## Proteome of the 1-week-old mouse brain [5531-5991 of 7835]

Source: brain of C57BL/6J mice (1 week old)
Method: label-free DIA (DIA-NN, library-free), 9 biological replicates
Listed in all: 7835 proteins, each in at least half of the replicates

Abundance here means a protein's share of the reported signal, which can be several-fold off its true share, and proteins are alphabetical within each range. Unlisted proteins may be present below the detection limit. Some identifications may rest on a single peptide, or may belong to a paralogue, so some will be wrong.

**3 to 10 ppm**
Gene name	Protein
Aasdhppt	L-aminoadipate-semialdehyde dehydrogenase-phosphopantetheinyl transferase
Abca9	ATP-binding cassette sub-family A member 9
Abcd2	ATP-binding cassette sub-family D member 2
Abhd13	Protein ABHD13
Abhd3	Phospholipase ABHD3
Abtb3	Ankyrin repeat- and BTB/POZ domain-containing protein 3
Acad11	Acyl-CoA dehydrogenase family member 11
Acot3	Acyl-coenzyme A thioesterase 3
Adam11	Disintegrin and metalloproteinase domain-containing protein 11
Adam9	Disintegrin and metalloproteinase domain-containing protein 9
Adcy5	Adenylate cyclase type 5
Adcy9	Adenylate cyclase type 9
Afap1l1	Actin filament-associated protein 1-like 1
Agtpbp1	Cytosolic carboxypeptidase 1
Aif1	Allograft inflammatory factor 1
Aif1l	Allograft inflammatory factor 1-like
Akap8l	A-kinase anchor protein 8-like
Alg1	Chitobiosyldiphosphodolichol beta-mannosyltransferase
Alyref2	Aly/REF export factor 2
Amacr	Alpha-methylacyl-CoA racemase
Angel2	Protein angel homolog 2
Ankib1	Ankyrin repeat and IBR domain-containing protein 1
Ankrd13a	Ankyrin repeat domain-containing protein 13A
Ankrd13c	Ankyrin repeat domain-containing protein 13C
Ankrd50	Ankyrin repeat domain 50
Ano6	Anoctamin-6
Apaf1	Apoptotic protease-activating factor 1
Apoh	Beta-2-glycoprotein 1
Arhgap18	Rho GTPase-activating protein 18
Arhgap26	Rho GTPase-activating protein 26
Arhgef15	Rho guanine nucleotide exchange factor 15
Arhgef18	Rho guanine nucleotide exchange factor 18
Arid2	AT-rich interactive domain-containing protein 2
Ascc2	Activating signal cointegrator 1 complex subunit 2
Aspa	Aspartoacylase
Atad5	ATPase family AAA domain-containing protein 5
Atf2	Cyclic AMP-dependent transcription factor ATF-2
Atp11a	Phospholipid-transporting ATPase IH
Atp6v0a2	V-type proton ATPase 116 kDa subunit a 2
Atp9b	Probable phospholipid-transporting ATPase IIB
AU041133	Expressed sequence AU041133
Aven	Cell death regulator Aven
B1ARW8	Uncharacterized protein C1orf122 homolog
Bckdk	Branched-chain alpha-ketoacid dehydrogenase kinase
Bet1	BET1 homolog
Bloc1s5	Biogenesis of lysosome-related organelles complex 1 subunit 5
Brap	BRCA1-associated protein
Brd8	Bromodomain-containing protein 8
Bud13	BUD13 homolog
Bysl	Bystin
C1qtnf4	Complement C1q tumor necrosis factor-related protein 4
C9orf72	Guanine nucleotide exchange factor C9orf72 homolog
Cacna1a	Voltage-dependent P/Q-type calcium channel subunit alpha-1A
Cacnb3	Voltage-dependent L-type calcium channel subunit beta-3
Cacnb4	Voltage-dependent L-type calcium channel subunit beta-4
Cacng3	Voltage-dependent calcium channel gamma-3 subunit
Cars2	Probable cysteine--tRNA ligase, mitochondrial
Cc2d1b	Coiled-coil and C2 domain-containing protein 1B
Ccdc186	Coiled-coil domain-containing protein 186
Ccdc91	Coiled-coil domain-containing protein 91
Ccm2	Cerebral cavernous malformations protein 2 homolog
Ccnyl1	Cyclin-Y-like protein 1
Cd151	CD151 antigen
Cd99l2	CD99 antigen-like protein 2
Cdk13	Cyclin-dependent kinase 13
Cdk5r2	Cyclin-dependent kinase 5 activator 2
Cebpzos	Protein CEBPZOS
Ces1c	Carboxylesterase 1C
Cfh	Complement factor H
Cgref1	Cell growth regulator with EF hand domain protein 1
Chadl	Chondroadherin-like protein
Chchd7	Coiled-coil-helix-coiled-coil-helix domain-containing protein 7
Chd2	Chromodomain-helicase-DNA-binding protein 2
Chd8	Chromodomain-helicase-DNA-binding protein 8
Chka	Choline kinase alpha
Chpt1	Cholinephosphotransferase 1
Chuk	Inhibitor of nuclear factor kappa-B kinase subunit alpha
Clcn3	H(+)/Cl(-) exchange transporter 3
Clspn	Claspin
Cmip	C-Maf-inducing protein
Cmtm5	CKLF-like MARVEL transmembrane domain-containing protein 5
Cobl	Protein cordon-bleu
Cobll1	Cordon-bleu protein-like 1
Cog3	Conserved oligomeric Golgi complex subunit 3
Coq3	Ubiquinone biosynthesis O-methyltransferase, mitochondrial
Coq7	NADPH-dependent 3-demethoxyubiquinone 3-hydroxylase, mitochondrial
Coq8b	Atypical kinase COQ8B, mitochondrial
Cox15	Heme A synthase COX15
Crlf3	Cytokine receptor-like factor 3
Crocc	Rootletin
Cryzl2	Quinone oxidoreductase-like protein 2
Ctss	Cathepsin S
Cutc	Copper homeostasis protein cutC homolog
D17h6s53e	Uncharacterized protein C6orf47 homolog
Dagla	Diacylglycerol lipase-alpha
Dapk1	Death-associated protein kinase 1
Dars2	Aspartate--tRNA ligase, mitochondrial
Dcaf6	DDB1- and CUL4-associated factor 6
Dcun1d5	DCN1-like protein 5
Dda1	DET1- and DDB1-associated protein 1
Ddx41	Probable ATP-dependent RNA helicase DDX41
Degs1	Sphingolipid delta(4)-desaturase DES1
Dennd4c	DENN domain-containing protein 4C
Dennd5a	DENN domain-containing protein 5A
Dennd5b	DENN domain-containing protein 5B
Dffa	DNA fragmentation factor subunit alpha
Dgkd	Diacylglycerol kinase delta
Dhx16	RNA helicase
Dicer1	Endoribonuclease Dicer
Dimt1	Dimethyladenosine transferase
Dnajb5	DnaJ homolog subfamily B member 5
Dock10	Dedicator of cytokinesis protein 10
Dohh	Deoxyhypusine hydroxylase
Dolpp1	Dolichyldiphosphatase 1
Dpp4	Dipeptidyl peptidase 4
Dtnbp1	Dysbindin
Ebf3	Transcription factor COE3
Ebna1bp2	Probable rRNA-processing protein EBP2
Eef1akmt2	EEF1A lysine methyltransferase 2
Eeig2	EEIG family member 2
Ehmt1	Histone-lysine N-methyltransferase EHMT1
Eif2s3y	Eukaryotic translation initiation factor 2 subunit 3, Y-linked
Eif4ebp2	Eukaryotic translation initiation factor 4E-binding protein 2
Elmod1	ELMO domain-containing protein 1
Elmod2	ELMO domain-containing protein 2
Elp6	Elongator complex protein 6
Engase	Cytosolic endo-beta-N-acetylglucosaminidase
Entpd1	Ectonucleoside triphosphate diphosphohydrolase 1
Entpd3	Ectonucleoside triphosphate diphosphohydrolase 3
Epb41l5	Band 4.1-like protein 5
Etnk1	Ethanolamine kinase 1
Eya3	Protein phosphatase EYA3
F11r	Junctional adhesion molecule A
F2	Prothrombin
Faap100	Fanconi anemia core complex-associated protein 100
Fam210b	Protein FAM210B, mitochondrial
Fam8a1	Family with sequence similarity 8, member A1
Far2	Fatty acyl-CoA reductase 2
Fbxw9	F-box and WD-40 domain protein 9
Fcho1	F-BAR domain only protein 1
Fdx1	Adrenodoxin, mitochondrial
Ferry3	FERRY endosomal RAB5 effector complex subunit 3
Fgfr2	Fibroblast growth factor receptor 2
Fnbp4	Formin-binding protein 4
Focad	Focadhesin
Foxk1	Forkhead box protein K1
Ftsj1	tRNA (cytidine(32)/guanosine(34)-2'-O)-methyltransferase
Fuom	Fucose mutarotase
Fyco1	FYVE and coiled-coil domain-containing protein 1
Galnt16	Polypeptide N-acetylgalactosaminyltransferase 16
Gca	Grancalcin
Gdap2	Ganglioside-induced differentiation-associated protein 2
Gdpgp1	GDP-D-glucose phosphorylase 1
Gga2	ADP-ribosylation factor-binding protein GGA2
Glcci1	Glucocorticoid-induced transcript 1 protein
Glis2	Zinc finger protein GLIS2
Gm20379	Predicted gene, 20379
Gm8011	Predicted gene 8011
Gna12	Guanine nucleotide-binding protein subunit alpha-12
Gnpnat1	Glucosamine 6-phosphate N-acetyltransferase
Gpalpp1	GPALPP motifs-containing protein 1
Gpat3	Glycerol-3-phosphate acyltransferase 3
Grb10	Growth factor receptor-bound protein 10
Grid1	Glutamate receptor ionotropic, delta-1
Gtf2h5	General transcription factor IIH subunit 5
Gtf3c3	General transcription factor IIIC, polypeptide 3
Gtpbp8	GTP-binding protein 8
H2-T24	Histocompatibility 2, T region locus 24
Hdac3	Histone deacetylase 3
Heatr3	HEAT repeat-containing protein 3
Hecw1	E3 ubiquitin-protein ligase HECW1
Hif1an	Hypoxia-inducible factor 1-alpha inhibitor
Hpf1	Histone PARylation factor 1
Igf2bp2	Insulin-like growth factor 2 mRNA-binding protein 2
Igfbp7	Insulin-like growth factor-binding protein 7
Il18	Interleukin-18
Ildr2	Immunoglobulin-like domain-containing receptor 2
Inppl1	Phosphatidylinositol 3,4,5-trisphosphate 5-phosphatase 2
Ints5	Integrator complex subunit 5
Ints6	Integrator complex subunit 6
Ipo13	Importin-13
Iqcb1	IQ calmodulin-binding motif-containing protein 1
Isg20l2	Interferon-stimulated 20 kDa exonuclease-like 2
Itga2	Integrin alpha-2
Itga3	Integrin alpha-3
Itga5	Integrin alpha-5
Itih3	Inter-alpha-trypsin inhibitor heavy chain H3
Itpr2	Inositol 1,4,5-trisphosphate-gated calcium channel ITPR2
Itsn2	Intersectin-2
Kat8	Histone acetyltransferase KAT8
Kazn	Kazrin
Kcnc1	Voltage-gated potassium channel KCNC1
Kcnd3	A-type voltage-gated potassium channel KCND3
Kcp	Kielin/chordin-like protein
Kctd8	BTB/POZ domain-containing protein KCTD8
Kdm4a	Lysine-specific demethylase 4A
Klhdc2	Kelch domain-containing protein 2
Klhl9	Kelch-like protein 9
Lama5	Laminin subunit alpha-5
Lamp5	Lysosome-associated membrane glycoprotein 5
Limd1	LIM domain-containing protein 1
Limk1	LIM domain kinase 1
Lonrf2	LON peptidase N-terminal domain and ring finger 2
Lrfn1	Leucine-rich repeat and fibronectin type III domain-containing protein 1
Lrfn4	Leucine-rich repeat and fibronectin type-III domain-containing protein 4
Lrrc8d	Volume-regulated anion channel subunit LRRC8D
Lrrtm2	Leucine-rich repeat transmembrane neuronal protein 2
Lrrtm3	Leucine-rich repeat transmembrane neuronal protein 3
Lrsam1	E3 ubiquitin-protein ligase LRSAM1
Lzts1	Leucine zipper putative tumor suppressor 1
Lzts3	Leucine zipper putative tumor suppressor 3
Magee2	MAGE family member E2
Man1a2	Mannosyl-oligosaccharide 1,2-alpha-mannosidase IB
Manba	Beta-mannosidase
Map3k12	Mitogen-activated protein kinase kinase kinase 12
Map3k4	Mitogen-activated protein kinase kinase kinase 4
Map3k7	Mitogen-activated protein kinase kinase kinase 7
Map4k3	Mitogen-activated protein kinase kinase kinase kinase 3
Mapda	N6-Methyl-AMP deaminase
Maz	Myc-associated zinc finger protein
Mcee	Methylmalonyl-CoA epimerase, mitochondrial
Mcfd2	Multiple coagulation factor deficiency protein 2 homolog
Mdc1	Mediator of DNA damage checkpoint protein 1
Mdga1	MAM domain-containing glycosylphosphatidylinositol anchor protein 1
Meak7	MTOR-associated protein MEAK7
Med27	Mediator of RNA polymerase II transcription subunit 27
Mef2a	Myocyte-specific enhancer factor 2A
Megf9	Multiple epidermal growth factor-like domains protein 9
Mettl16	RNA N(6)-adenosine-methyltransferase METTL16
Mex3c	RNA-binding E3 ubiquitin-protein ligase MEX3C
Mgat2	Alpha-1,6-mannosyl-glycoprotein 2-beta-N-acetylglucosaminyltransferase
Mib1	E3 ubiquitin-protein ligase MIB1
Micall1	MICAL-like protein 1
Mief1	Mitochondrial dynamics protein MID51
Mkrn1	E3 ubiquitin-protein ligase makorin-1
Mmrn1	Multimerin-1
Morc3	MORC family CW-type zinc finger protein 3
Mov10	Putative helicase MOV-10
Mrgbp	MRG/MORF4L-binding protein
Mrpl27	Large ribosomal subunit protein bL27m
Mrpl30	Large ribosomal subunit protein uL30m
Mrpl54	Large ribosomal subunit protein mL54
Mrps10	Small ribosomal subunit protein uS10m
Mrps12	Small ribosomal subunit protein uS12m
Mrps25	Small ribosomal subunit protein mS25
Mtif2	Translation initiation factor IF-2, mitochondrial
Mvb12b	Multivesicular body subunit 12B
Nabp2	SOSS complex subunit B1
Naglu	Alpha-N-acetylglucosaminidase
Nanp	N-acylneuraminate-9-phosphatase
Natd1	Protein NATD1
Ncapd2	Condensin complex subunit 1
Ncapg	Non-SMC condensin I complex, subunit G
Ncor1	Nuclear receptor corepressor 1
Ncor2	Nuclear receptor corepressor 2
Nelfe	Negative elongation factor E
Nexn	Nexilin
Nfxl1	Nuclear transcription factor, X-box-binding-like 1
Nlrx1	NLR family member X1
Nol6	Nucleolar protein 6
Nr3c1	Glucocorticoid receptor
Nsd3	Histone-lysine N-methyltransferase NSD3
Nt5e	5'-nucleotidase
Ntan1	Protein N-terminal asparagine amidohydrolase
Nubp2	Cytosolic Fe-S cluster assembly factor NUBP2
Nvl	Nuclear valosin-containing protein-like
Ovca2	Esterase OVCA2
Pacsin3	Protein kinase C and casein kinase II substrate protein 3
Pak1ip1	p21-activated protein kinase-interacting protein 1
Pak4	Serine/threonine-protein kinase PAK 4
Palld	Palladin
Palmd	Palmdelphin
Pan3	PAN2-PAN3 deadenylation complex subunit Pan3
Pank1	Pantothenate kinase 1
Parp4	Protein mono-ADP-ribosyltransferase PARP4
Pbk	Lymphokine-activated killer T-cell-originated protein kinase
Pcif1	mRNA (2'-O-methyladenosine-N(6)-)-methyltransferase
Pcmtd2	Protein-L-isoaspartate O-methyltransferase domain-containing protein 2
Pcnt	Pericentrin
Pcsk2	Neuroendocrine convertase 2
Pdcd2	Programmed cell death protein 2
Pde4c	3',5'-cyclic-AMP phosphodiesterase 4C
Pde4dip	Myomegalin
Pdgfra	Platelet-derived growth factor receptor alpha
Pdzd2	PDZ domain-containing 2
Peg3	Paternally-expressed gene 3 protein
Pex10	Peroxisome biogenesis factor 10
Pex3	Peroxisomal biogenesis factor 3
Pfn3	Profilin-3
Pglyrp1	Peptidoglycan recognition protein 1
Phf3	PHD finger protein 3
Phip	PH-interacting protein
Phka1	Phosphorylase b kinase regulatory subunit alpha, skeletal muscle isoform
Phyh	Phytanoyl-CoA dioxygenase, peroxisomal
Pid1	PTB-containing, cubilin and LRP1-interacting protein
Pik3cb	Phosphatidylinositol 4,5-bisphosphate 3-kinase catalytic subunit beta isoform
Pik3r2	Phosphatidylinositol 3-kinase regulatory subunit beta
Pja1	E3 ubiquitin-protein ligase Praja-1
Pkig	cAMP-dependent protein kinase inhibitor gamma
Plekha1	Pleckstrin homology domain-containing family A member 1
Plekhf2	Pleckstrin homology domain-containing family F member 2
Plekho2	Pleckstrin homology domain-containing family O member 2
Plpp1	Phospholipid phosphatase 1
Plscr1	Phospholipid scramblase 1
Poglut2	Protein O-glucosyltransferase 2
Poglut3	Protein O-glucosyltransferase 3
Pold1	DNA polymerase delta catalytic subunit
Pold2	DNA polymerase delta subunit 2
Pold3	DNA polymerase delta subunit 3
Polr1d	DNA-directed RNA polymerases I and III subunit RPAC2
Pom121	Nuclear envelope pore membrane protein POM 121
Porcn	Protein-serine O-palmitoleoyltransferase porcupine
Ppil2	RING-type E3 ubiquitin-protein ligase PPIL2
Ppil4	Peptidyl-prolyl cis-trans isomerase-like 4
Ppm1l	Protein phosphatase 1L
Ppp1r3f	Protein phosphatase 1 regulatory subunit 3F
Ppp2r1b	Serine/threonine-protein phosphatase 2A 65 kDa regulatory subunit A beta isoform
Ppt2	Lysosomal thioesterase PPT2
Prim2	DNA primase large subunit
Prkrip1	PRKR-interacting protein 1
Prmt9	Protein arginine N-methyltransferase 9
Psmd10	26S proteasome non-ATPase regulatory subunit 10
Psmg4	Proteasome assembly chaperone 4
Ptar1	Protein prenyltransferase alpha subunit repeat-containing 1
Ptp4a3	Protein tyrosine phosphatase type IVA 3
Ptpn12	Tyrosine-protein phosphatase non-receptor type 12
Pygo2	Pygopus 2
Q6PIU9	Uncharacterized protein FLJ45252 homolog
Q80X32	UPF0461 protein C5orf24 homolog
Q8VE95	UPF0598 protein C8orf82 homolog
Q9D9H8	Mitochondrial protein C2orf69 homolog
Qtrt1	Queuine tRNA-ribosyltransferase catalytic subunit 1
Rab13	Ras-related protein Rab-13
Rab40c	Ras-related protein Rab-40C
Rad50	DNA repair protein RAD50
Ralbp1	RalA-binding protein 1
Rasgrf1	Ras-specific guanine nucleotide-releasing factor 1
Rb1cc1	RB1-inducible coiled-coil protein 1
Rbm15b	Putative RNA-binding protein 15B
Reps2	RalBP1-associated Eps domain-containing protein 2
Rere	Arginine-glutamic acid dipeptide repeats protein
Rhpn2	Rhophilin-2
Ripor2	Rho family-interacting cell polarization regulator 2
Rnf113a2	Ring finger protein 113A2
Rnf141	RING finger protein 141
Rnf187	E3 ubiquitin-protein ligase RNF187
Rnf220	E3 ubiquitin-protein ligase Rnf220
Rngtt	mRNA-capping enzyme
Rpl7l1	Large ribosomal subunit protein uL30-like 1
Rpp30	Ribonuclease P protein subunit p30
Rps6ka2	Ribosomal protein S6 kinase alpha-2
Rps6ka4	Ribosomal protein S6 kinase alpha-4
Rufy2	RUN and FYVE domain-containing protein 2
S100b	Protein S100-B
Sap130	Histone deacetylase complex subunit SAP130
Sap30bp	SAP30-binding protein
Saraf	Store-operated calcium entry-associated regulatory factor
Scaf1	Splicing factor, arginine/serine-rich 19
Scaf11	SR-related CTD-associated factor 11
Scn1a	Sodium channel protein type 1 subunit alpha
Sdcbp	Syntenin-1
Sdk2	Protein sidekick-2
Sec61g	Protein transport protein Sec61 subunit gamma
Selenon	Selenoprotein N
Selenos	Selenoprotein S
Serpinf1	Pigment epithelium-derived factor
Setdb1	Histone-lysine N-methyltransferase SETDB1
Sfr1	Swi5-dependent recombination DNA repair protein 1 homolog
Shc1	SHC-transforming protein 1
Siae	Sialate O-acetylesterase
Sike1	Suppressor of IKBKE 1
Sipa1	Signal-induced proliferation-associated protein 1
Slc13a3	Na(+)/dicarboxylate cotransporter 3
Slc20a2	Sodium-dependent phosphate transporter 2
Slc23a2	Solute carrier family 23 member 2
Slc25a15	Mitochondrial ornithine transporter 1
Slc25a40	Mitochondrial glutathione transporter SLC25A40
Slc35b4	Nucleotide sugar transporter SLC35B4
Slc35f6	Solute carrier family 35 member F6
Slc38a2	Sodium-coupled neutral amino acid symporter 2
Slc4a3	Anion exchange protein 3
Slc5a3	Sodium/myo-inositol cotransporter
Slc5a6	Sodium-dependent multivitamin transporter
Slco3a1	Solute carrier organic anion transporter family member 3A1
Slitrk1	SLIT and NTRK-like protein 1
Slitrk5	SLIT and NTRK-like protein 5
Slu7	Pre-mRNA-splicing factor SLU7
Smcr8	Guanine nucleotide exchange protein SMCR8
Smpdl3a	Cyclic GMP-AMP phosphodiesterase SMPDL3A
Snn	Stannin
Snx11	Sorting nexin-11
Snx29	Sorting nexin-29
Sorcs3	VPS10 domain-containing receptor SorCS3
Sowahc	Ankyrin repeat domain-containing protein SOWAHC
Spats2l	SPATS2-like protein
Srbd1	S1 RNA-binding domain-containing protein 1
Stim2	Stromal interaction molecule 2
Sun1	SUN domain-containing protein 1
Svil	Supervillin
Syndig1	Synapse differentiation-inducing gene protein 1
Synm	Synemin
Taf9	Transcription initiation factor TFIID subunit 9
Tafa2	Chemokine-like protein TAFA-2
Tanc1	Protein TANC1
Tbc1d22a	TBC1 domain family member 22A
Tbl1xr1	F-box-like/WD repeat-containing protein TBL1XR1
Tbl3	Transducin beta-like protein 3
Tcaf1	TRPM8 channel-associated factor 1
Tcf12	Transcription factor 12
Tdp1	Tyrosyl-DNA phosphodiesterase 1
Tdrd7	Tudor domain-containing protein 7
Telo2	Telomere length regulation protein TEL2 homolog
Tgfbrap1	Transforming growth factor-beta receptor-associated protein 1
Tha1	L-threonine aldolase
Timp3	Metalloproteinase inhibitor 3
Tlcd1	TLC domain-containing protein 1
Tm9sf1	Transmembrane 9 superfamily member 1
Tmed3	Transmembrane emp24 domain-containing protein 3
Tmem145	Transmembrane protein 145
Tmem165	Putative divalent cation/proton antiporter TMEM165
Tmem167b	Protein kish-B
Tmem256	Transmembrane protein 256
Tmem259	Membralin
Tmem41b	Transmembrane protein 41B
Tmem97	Sigma intracellular receptor 2
Tmtc3	Protein O-mannosyl-transferase TMTC3
Tnip1	TNFAIP3-interacting protein 1
Tor1a	Torsin-1A
Tpk1	Thiamine pyrophosphokinase 1
Trappc14	Trafficking protein particle complex subunit 14
Trmt2a	tRNA (uracil-5-)-methyltransferase homolog A
Ttc27	Tetratricopeptide repeat protein 27
Ttc38	Tetratricopeptide repeat protein 38
Ttc7b	Tetratricopeptide repeat protein 7B
Ttll11	Tubulin polyglutamylase TTLL11
Ttpal	Alpha-tocopherol transfer protein-like
Ube2j2	Ubiquitin-conjugating enzyme E2 J2
Uhrf1bp1	UHRF1 (ICBP90)-binding protein 1
Unc45a	Protein unc-45 homolog A
Usf1	Upstream stimulatory factor 1
Usf2	Upstream stimulatory factor 2
Usp33	Ubiquitin carboxyl-terminal hydrolase 33
Usp48	Ubiquitin carboxyl-terminal hydrolase 48
Uvrag	UV radiation resistance-associated protein
Vamp8	Vesicle-associated membrane protein 8
Vars2	Valine--tRNA ligase, mitochondrial
Virma	Protein virilizer homolog
Vps13d	Vacuolar protein sorting 13D
Vps9d1	VPS9 domain-containing protein 1
Wapl	Wings apart-like protein homolog
Wbp4	WW domain-binding protein 4
Wdr20	WD repeat-containing protein 20
Wiz	Protein Wiz
Xiap	E3 ubiquitin-protein ligase XIAP
Zfand1	AN1-type zinc finger protein 1
Zfyve27	Protrudin
Znf148	Zinc finger protein 148
Znf330	Zinc finger protein 330
Znf598	E3 ubiquitin-protein ligase ZNF598
Znf622	Cytoplasmic 60S subunit biogenesis factor ZNF622
Znrf1	E3 ubiquitin-protein ligase ZNRF1